Aspartylglucosamine

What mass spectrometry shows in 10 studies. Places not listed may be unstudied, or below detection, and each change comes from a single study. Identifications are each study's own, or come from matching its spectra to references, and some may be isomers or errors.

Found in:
* larva (Danio rerio): 1 study
* infant stool (Homo sapiens): 1 study
* urine (Homo sapiens): 1 study
* blood plasma (Homo sapiens): 1 study
* HOG cells (Homo sapiens): 1 study
* neutrophils (Homo sapiens): 1 study
* skin-derived cells (Homo sapiens): 1 study
* lymphoblastoid cells (Homo sapiens): 1 study
* A549 cells (Homo sapiens): 1 study
* glioma stem cells (Homo sapiens): 1 study
* adult female worms (Schistosoma mansoni): 1 study